Bacillus subtilis dnaN Beta sliding clamp

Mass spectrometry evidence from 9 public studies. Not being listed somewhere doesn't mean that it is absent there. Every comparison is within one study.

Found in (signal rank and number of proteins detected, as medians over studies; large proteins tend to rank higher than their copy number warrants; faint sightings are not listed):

- pellicle biofilm; #320 of 2500 (1 study)
- cultured cells; #300 of 1700 (6 studies, 180 to 520)
- spores and germinating cells; #420 of 1500 (1 study)
- spores; #620 of 1300 (1 study)

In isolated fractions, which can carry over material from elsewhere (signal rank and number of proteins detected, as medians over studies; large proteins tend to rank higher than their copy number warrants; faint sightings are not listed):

- cultured cells, soluble fraction; #240 of 1700 (1 study)

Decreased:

- Bacillus subtilis PY79 wild-type cells; 3% ethanol (60 min) vs untreated: 1.6x (n=3)
- Bacillus subtilis PY79 cells with clean deletion of rsbRA-rsbS and all other stressosome components; 3% ethanol (60 min) vs untreated, in stressosome deletion strain: 1.9x (n=3)
- Bacillus subtilis PY79 cells with stop codons in rsbRA and rsbS and deletion of other stressosome components; 3% ethanol (60 min) vs untreated, in rsbRA/rsbS stop-codon strain: 1.8x (n=3)